BT_0322 Putative oxidoreductase in Bacteroides thetaiotaomicron

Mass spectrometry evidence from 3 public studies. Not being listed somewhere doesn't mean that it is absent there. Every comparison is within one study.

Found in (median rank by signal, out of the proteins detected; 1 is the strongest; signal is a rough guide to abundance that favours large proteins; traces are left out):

* cultured cells (Bacteroides thetaiotaomicron with Agathobacter rectalis) | #630 of 2000 (1 study)
* cultured cells | #740 of 2000 (3 studies, 630 to 1000)

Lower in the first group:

* whole cells of Bacteroides thetaiotaomicron VPI-5482 | rokA deletion in ppGpp0 background vs ppGpp0 alone | 1.9x (n=6)